## FTN_1311 Type VI lipoprotein IgE-like C-terminal domain-containing protein, Francisella tularensis [A0Q7H2]

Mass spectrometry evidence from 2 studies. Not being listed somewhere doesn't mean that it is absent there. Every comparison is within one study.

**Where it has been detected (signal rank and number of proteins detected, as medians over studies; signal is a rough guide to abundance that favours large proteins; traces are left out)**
• cultured cells | rank 860 of 1300 (1 study)

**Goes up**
• membrane-enriched fraction of Francisella tularensis subsp. novicida U112 cultures; lpxD1 null mutant vs wild type, both at 18 °C: 5.1× (n=3)
• membrane-enriched fraction of Francisella tularensis subsp. novicida U112 cultures; lpxD1 null mutant vs wild type, both at 21 °C: 4.4× (n=3)
• membrane-enriched fraction of Francisella tularensis subsp. novicida U112 cultures; lpxD1 null mutant vs wild type, both at 25 °C: 5.1× (n=3)